Homo sapiens GJA9-MYCBP – Protein GJA9-MYCBP [A0A087WV05]

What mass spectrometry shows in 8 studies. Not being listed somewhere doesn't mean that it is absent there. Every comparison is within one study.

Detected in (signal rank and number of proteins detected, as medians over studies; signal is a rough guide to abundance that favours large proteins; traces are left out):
BT-20 cells; rank 2300 of 8100 (1 study)
MDA-MB-468 cells; rank 2200 of 6700 (1 study)
ARPE-19 cells; rank 2600 of 8300 (1 study)
Hs 578T cells; rank 2400 of 5800 (1 study)
K029A cells; rank 2500 of 6300 (1 study)
proximal tubular epithelial cells; rank 2800 of 6400 (1 study)
kidney tubular epithelial cells; rank 3700 of 9200 (1 study)
GSC456 glioblastoma stem cells; rank 4100 of 7000 (1 study)
breast tumor; rank 4200 of 6700 (1 study)
prefrontal cortex; rank 5100 of 8500 (1 study)

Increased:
pitavastatin (24 h) vs DMSO, in BRAF-inhibitor resistant cells [human K029A melanoma cells]: 1.4x (n=3)
pitavastatin plus GGPP vs pitavastatin alone, in BRAF-inhibitor resistant cells [human K029A melanoma cells]: 1.3x (n=3)